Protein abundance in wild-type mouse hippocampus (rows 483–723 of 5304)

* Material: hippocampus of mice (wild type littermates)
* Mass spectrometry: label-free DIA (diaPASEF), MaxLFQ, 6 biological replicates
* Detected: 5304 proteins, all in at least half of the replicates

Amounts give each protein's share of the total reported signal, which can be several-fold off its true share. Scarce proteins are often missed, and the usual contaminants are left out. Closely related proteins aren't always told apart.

* Ndel1 (Nuclear distribution protein nudE-like 1); 0.043%
* Hapln1 (Hyaluronan and proteoglycan link protein 1); 0.042%
* Them4 (Acyl-coenzyme A thioesterase THEM4); 0.042%
* Cttn (Src substrate cortactin); 0.042%
* Cacna2d1 (Voltage-dependent calcium channel subunit alpha-2/delta-1); 0.042%
* Sh3bgrl3 (SH3 domain-binding glutamic acid-rich-like protein 3); 0.042%
* Rab5c (Ras-related protein Rab-5C); 0.042%
* Ppp3cb (Serine/threonine-protein phosphatase 2B catalytic subunit beta isoform); 0.042%
* Hspa12a (Heat shock 70 kDa protein 12A); 0.042%
* Ndufs5 (NADH dehydrogenase [ubiquinone] iron-sulfur protein 5); 0.042%
* Hnrnpa2b1 (Heterogeneous nuclear ribonucleoproteins A2/B1); 0.042%
* Sptbn2 (Spectrin beta chain); 0.042%
* Rpl26 (Large ribosomal subunit protein uL24); 0.041%
* Vps35 (Vacuolar protein sorting-associated protein 35); 0.041%
* Cyb5r3 (NADH-cytochrome b5 reductase 3); 0.041%
* Marcks (Myristoylated alanine-rich C-kinase substrate); 0.041%
* Camk2g (Calcium/calmodulin-dependent protein kinase type II subunit gamma); 0.041%
* Septin6 (Septin-6); 0.041%
* Gatd3 (Glutamine amidotransferase-like class 1 domain-containing protein 3, mitochondrial); 0.041%
* Ctsd (Cathepsin D); 0.04%
* Pcdh1 (Protocadherin 1); 0.04%
* Hpcal4 (Hippocalcin-like protein 4); 0.04%
* Septin9 (Septin-9); 0.04%
* Phgdh (D-3-phosphoglycerate dehydrogenase); 0.04%
* Homer1 (Homer protein homolog 1); 0.04%
* Cd47 (Leukocyte surface antigen CD47); 0.04%
* Nipsnap2 (Protein NipSnap homolog 2); 0.04%
* Kctd12 (BTB/POZ domain-containing protein KCTD12); 0.04%
* Mpp2 (MAGUK p55 subfamily member 2); 0.04%
* Gdi2 (Rab GDP dissociation inhibitor beta); 0.04%
* Iqsec2 (IQ motif and SEC7 domain-containing protein 2); 0.04%
* Epb41l3 (Band 4.1-like protein 3); 0.04%
* C1qbp (Complement component 1 Q subcomponent-binding protein, mitochondrial); 0.04%
* Gdap1 (Ganglioside-induced differentiation-associated protein 1); 0.039%
* Wasf1 (Actin-binding protein WASF1); 0.039%
* Tnr (Tenascin-R); 0.039%
* Hadha (Trifunctional enzyme subunit alpha, mitochondrial); 0.039%
* Rps8 (Small ribosomal subunit protein eS8); 0.039%
* Mtnd1 (NADH-ubiquinone oxidoreductase chain 1); 0.039%
* H1-4 (Histone H1.4); 0.039%
* Ak1 (Adenylate kinase isoenzyme 1); 0.039%
* Rtn4 (Reticulon-4); 0.039%
* Vps26b (Vacuolar protein sorting-associated protein 26B); 0.039%
* Pdxp (Chronophin); 0.039%
* Agk (Acylglycerol kinase, mitochondrial); 0.038%
* Mgst3 (Glutathione S-transferase 3, mitochondrial); 0.038%
* Gstm5 (Glutathione S-transferase Mu 5); 0.038%
* Rps28 (Small ribosomal subunit protein eS28); 0.038%
* Acaa2 (3-ketoacyl-CoA thiolase, mitochondrial); 0.038%
* Cntnap1 (Contactin-associated protein 1); 0.038%
* Csrp1 (Cysteine and glycine-rich protein 1); 0.038%
* Hspa2 (Heat shock-related 70 kDa protein 2); 0.038%
* Sepsecs (O-phosphoseryl-tRNA(Sec) selenium transferase); 0.038%
* Fabp3 (Fatty acid-binding protein, heart); 0.037%
* Tpm1 (Tropomyosin alpha-1 chain); 0.037%
* Lin7a (Protein lin-7 homolog A); 0.037%
* Rpl4 (Large ribosomal subunit protein uL4); 0.036%
* Abi1 (Abl interactor 1); 0.036%
* Erc2 (ERC protein 2); 0.036%
* Slc6a17 (Sodium-dependent neutral amino acid transporter SLC6A17); 0.036%
* Vapb (Vesicle-associated membrane protein-associated protein B); 0.036%
* Prrt1 (Proline-rich transmembrane protein 1); 0.036%
* Cd200 (OX-2 membrane glycoprotein); 0.036%
* Lrrc8a (Volume-regulated anion channel subunit LRRC8A); 0.036%
* Rps14 (Small ribosomal subunit protein uS11); 0.036%
* Park7 (Parkinson disease protein 7 homolog); 0.036%
* Etfdh (Electron transfer flavoprotein-ubiquinone oxidoreductase, mitochondrial); 0.035%
* Ncan (Neurocan core protein); 0.035%
* Flot1 (Flotillin-1); 0.035%
* Pld3 (5'-3' exonuclease PLD3); 0.035%
* Rab18 (Ras-related protein Rab-18); 0.035%
* Usp5 (Ubiquitin carboxyl-terminal hydrolase 5); 0.035%
* Phyhip (Phytanoyl-CoA hydroxylase-interacting protein); 0.035%
* Slc32a1 (Vesicular inhibitory amino acid transporter); 0.035%
* Fabp5 (Fatty acid-binding protein 5); 0.035%
* Slc24a2 (Sodium/potassium/calcium exchanger 2); 0.034%
* Maoa (Amine oxidase [flavin-containing] A); 0.034%
* Aak1 (AP2-associated protein kinase 1); 0.034%
* Scg2 (Secretogranin-2); 0.034%
* Rplp0 (Large ribosomal subunit protein uL10); 0.034%
* Mpc2 (Mitochondrial pyruvate carrier 2); 0.034%
* Cand1 (Cullin-associated NEDD8-dissociated protein 1); 0.034%
* Arl8b (ADP-ribosylation factor-like protein 8B); 0.034%
* Coro1c (Coronin-1C); 0.033%
* Stmn1 (Stathmin); 0.033%
* Rpl22 (Large ribosomal subunit protein eL22); 0.033%
* Nptx1 (Neuronal pentraxin-1); 0.033%
* Map2k1 (Dual specificity mitogen-activated protein kinase kinase 1); 0.033%
* Ddost (Dolichyl-diphosphooligosaccharide--protein glycosyltransferase 48 kDa subunit); 0.033%
* Mthfd1l (Monofunctional C1-tetrahydrofolate synthase, mitochondrial); 0.033%
* Ndufs6 (NADH dehydrogenase [ubiquinone] iron-sulfur protein 6, mitochondrial); 0.033%
* Epb41l1 (Band 4.1-like protein 1); 0.033%
* Otub1 (Ubiquitin thioesterase OTUB1); 0.033%
* Cotl1 (Coactosin-like protein); 0.033%
* Krt18 (Keratin, type I cytoskeletal 18); 0.033%, found in 4 of 6
* Nptxr (Neuronal pentraxin receptor); 0.033%
* Erp29 (Endoplasmic reticulum resident protein 29); 0.033%
* Oxr1 (Oxidation resistance protein 1); 0.032%
* Ass1 (Argininosuccinate synthase); 0.032%
* Aldh6a1 (Methylmalonate-semialdehyde/malonate-semialdehyde dehydrogenase [acylating], mitochondrial); 0.032%
* Mtarc2 (Mitochondrial amidoxime reducing component 2); 0.032%
* Sgip1 (SH3-containing GRB2-like protein 3-interacting protein 1); 0.032%
* Gnas (Guanine nucleotide-binding protein G(s) subunit alpha isoforms XLas); 0.032%
* Rpl13 (Large ribosomal subunit protein eL13); 0.032%
* Myo5a (Unconventional myosin-Va); 0.032%
* Rack1 (Small ribosomal subunit protein RACK1); 0.032%
* Fkbp2 (Peptidyl-prolyl cis-trans isomerase FKBP2); 0.032%
* Rpl11 (Large ribosomal subunit protein uL5); 0.032%
* Ap1b1 (AP-1 complex subunit beta-1); 0.032%
* Camk2d (Calcium/calmodulin-dependent protein kinase type II subunit delta); 0.032%
* Tagln3 (Transgelin-3); 0.032%
* Ctnna2 (Catenin alpha-2); 0.032%
* Etfb (Electron transfer flavoprotein subunit beta); 0.032%
* Atp8a1 (Phospholipid-transporting ATPase IA); 0.032%
* Pea15 (Astrocytic phosphoprotein PEA-15); 0.032%
* Pc (Pyruvate carboxylase, mitochondrial); 0.031%
* Plppr4 (Phospholipid phosphatase-related protein type 4); 0.031%
* Gdap1l1 (Ganglioside-induced differentiation-associated protein 1-like 1); 0.031%
* Cap1 (Adenylyl cyclase-associated protein 1); 0.031%
* Pak3 (Serine/threonine-protein kinase PAK 3); 0.031%
* Hpcal1 (Hippocalcin-like protein 1); 0.031%
* Olfm1 (Noelin); 0.031%
* Pfkl (ATP-dependent 6-phosphofructokinase, liver type); 0.031%
* Cspg5 (Chondroitin sulfate proteoglycan 5); 0.031%
* Slc2a1 (Solute carrier family 2, facilitated glucose transporter member 1); 0.031%
* Actn1 (Alpha-actinin-1); 0.031%
* Dnajc6 (Auxilin); 0.031%
* Cct6a (T-complex protein 1 subunit zeta); 0.031%
* Stx12 (Syntaxin-12); 0.031%
* Etfa (Electron transfer flavoprotein subunit alpha, mitochondrial); 0.031%
* Rpl10a (Large ribosomal subunit protein uL1); 0.031%
* Rps4x (Small ribosomal subunit protein eS4); 0.031%
* Kctd16 (BTB/POZ domain-containing protein KCTD16); 0.031%
* Rps6 (Small ribosomal subunit protein eS6); 0.031%
* H3-5/H3c1/H3c2/… (Histone H3.3C); 0.031%
* Cdc42 (Cell division control protein 42 homolog); 0.03%
* Rpl31 (Large ribosomal subunit protein eL31); 0.03%
* Maob (Amine oxidase [flavin-containing] B); 0.03%
* Rpl19 (Large ribosomal subunit protein eL19); 0.03%
* Srcin1 (SRC kinase signaling inhibitor 1); 0.03%
* Lrrc7 (Leucine-rich repeat-containing protein 7); 0.03%
* Cct3 (T-complex protein 1 subunit gamma); 0.03%
* Sccpdh (Saccharopine dehydrogenase-like oxidoreductase); 0.03%
* Cul5 (Cullin-5); 0.03%
* Pccb (Propionyl-CoA carboxylase beta chain, mitochondrial); 0.03%
* P4hb (Protein disulfide-isomerase); 0.03%
* Farp1 (FERM, ARHGEF and pleckstrin domain-containing protein 1); 0.03%
* Dbn1 (Drebrin); 0.03%
* Wdr7 (WD repeat-containing protein 7); 0.03%
* Ube2d3 (Ubiquitin-conjugating enzyme E2 D3); 0.03%
* Rap2a (Ras-related protein Rap-2a); 0.03%
* Ndrg4 (Protein NDRG4); 0.029%
* Cbr1 (Carbonyl reductase [NADPH] 1); 0.029%
* Pabpc1 (Polyadenylate-binding protein 1); 0.029%
* Rps15a (Small ribosomal subunit protein uS8); 0.029%
* Gpd1 (Glycerol-3-phosphate dehydrogenase [NAD(+)], cytoplasmic); 0.029%
* Lasp1 (LIM and SH3 domain protein 1); 0.029%
* Pcbp2 (Poly(rC)-binding protein 2); 0.029%
* Nlgn3 (Neuroligin-3); 0.029%
* Mapre1 (Microtubule-associated protein RP/EB family member 1); 0.029%
* Dync1h1 (Cytoplasmic dynein 1 heavy chain 1); 0.029%
* Mff (Mitochondrial fission factor); 0.029%
* Cpe (Carboxypeptidase E); 0.029%
* Ddah1 (N(G),N(G)-dimethylarginine dimethylaminohydrolase 1); 0.029%
* Gnb5 (Guanine nucleotide-binding protein subunit beta-5); 0.029%
* Rab6b (Ras-related protein Rab-6B); 0.028%
* Wipf3 (WAS/WASL-interacting protein family member 3); 0.028%
* Apoe (Apolipoprotein E); 0.028%
* Cyrib (CYFIP-related Rac1 interactor B); 0.028%
* Gfap (Glial fibrillary acidic protein); 0.028%
* Cmpk1 (UMP-CMP kinase); 0.028%
* Tcp1 (T-complex protein 1 subunit alpha); 0.028%
* Shank1 (SH3 and multiple ankyrin repeat domains protein 1); 0.028%
* Echs1 (Enoyl-CoA hydratase, mitochondrial); 0.028%
* Arl6ip5 (PRA1 family protein 3); 0.028%
* Pfkp (ATP-dependent 6-phosphofructokinase, platelet type); 0.028%
* Pdxk (Pyridoxal kinase); 0.027%
* Baiap2 (BAR/IMD domain-containing adapter protein 2); 0.027%
* Myl6 (Myosin light polypeptide 6); 0.027%
* Nrxn3 (Neurexin-3); 0.027%
* Lrrc57 (Leucine-rich repeat-containing protein 57); 0.027%
* Kcna1 (Potassium voltage-gated channel subfamily A member 1); 0.027%
* Add2 (Beta-adducin); 0.027%
* Chchd6 (MICOS complex subunit Mic25); 0.027%
* Syt7 (Synaptotagmin-7); 0.027%
* Epb41l2 (Band 4.1-like protein 2); 0.027%
* Lap3 (Cytosol aminopeptidase); 0.027%
* Cldn11 (Claudin-11); 0.027%
* Sncg (Gamma-synuclein); 0.027%
* Stmn2 (Stathmin-2); 0.027%
* Dnm3 (Dynamin-3); 0.027%
* Prkar2a (cAMP-dependent protein kinase type II-alpha regulatory subunit); 0.027%
* Mapre3 (Microtubule-associated protein RP/EB family member 3); 0.027%
* 2010300C02Rik (DUF4592 domain-containing protein); 0.027%
* Slmap (Sarcolemmal membrane-associated protein); 0.027%
* Atp6v1g1 (V-type proton ATPase subunit G 1); 0.027%
* Ehd3 (EH domain-containing protein 3); 0.027%
* Nme2 (Nucleoside diphosphate kinase B); 0.027%
* Prkca (Protein kinase C alpha type); 0.027%
* Cdh2 (Cadherin-2); 0.027%
* Ptpa (Serine/threonine-protein phosphatase 2A activator); 0.027%
* Gk (Glycerol kinase); 0.026%
* Kif2a (Kinesin-like protein KIF2A); 0.026%
* Scfd1 (Sec1 family domain-containing protein 1); 0.026%
* Skp1 (S-phase kinase-associated protein 1); 0.026%
* Sncb (Beta-synuclein); 0.026%
* Ak3 (GTP:AMP phosphotransferase AK3, mitochondrial); 0.026%
* Endod1 (Endonuclease domain-containing 1 protein); 0.026%
* Scn2a (Sodium channel protein type 2 subunit alpha); 0.026%
* Tmem30a (Cell cycle control protein 50A); 0.026%
* Synpr (Synaptoporin); 0.026%
* Ptprs (Receptor-type tyrosine-protein phosphatase S); 0.026%
* Rpl27 (Large ribosomal subunit protein eL27); 0.026%
* Eef1g (Elongation factor 1-gamma); 0.026%
* Dlg3 (Disks large homolog 3); 0.026%
* Kif5c (Kinesin heavy chain isoform 5C); 0.026%
* Arhgap44 (Rho GTPase-activating protein 44); 0.026%
* Hspa4l (Heat shock 70 kDa protein 4L); 0.026%
* Fscn1 (Fascin); 0.026%
* Bcas1 (Breast carcinoma-amplified sequence 1 homolog); 0.026%
* L1cam (Neural cell adhesion molecule L1); 0.026%
* Hint2 (Adenosine 5'-monophosphoramidase HINT2); 0.025%
* Myh10 (Myosin-10); 0.025%
* Smap1 (Stromal membrane-associated protein 1); 0.025%
* Mtpn (Myotrophin); 0.025%
* Grin2b (Glutamate receptor ionotropic, NMDA 2B); 0.025%
* Tom1l2 (TOM1-like protein 2); 0.025%
* Flot2 (Flotillin-2); 0.025%
* Rpl35 (Large ribosomal subunit protein uL29); 0.025%
* Src (Proto-oncogene tyrosine-protein kinase Src); 0.025%
* Dlgap1 (Disks large-associated protein 1); 0.025%
* Ociad2 (OCIA domain-containing protein 2); 0.025%
* Dclk1 (Serine/threonine-protein kinase DCLK1); 0.025%
* Cacng8 (Voltage-dependent calcium channel gamma-8 subunit); 0.025%
* Pitpna (Phosphatidylinositol transfer protein alpha isoform); 0.025%
* Tecr (Very-long-chain enoyl-CoA reductase); 0.025%
* Cap2 (Adenylyl cyclase-associated protein 2); 0.025%
* Pclo (Protein piccolo); 0.025%
* Rhot1 (Mitochondrial Rho GTPase 1); 0.025%
* Synpo (Synaptopodin); 0.025%
* Git1 (ARF GTPase-activating protein GIT1); 0.025%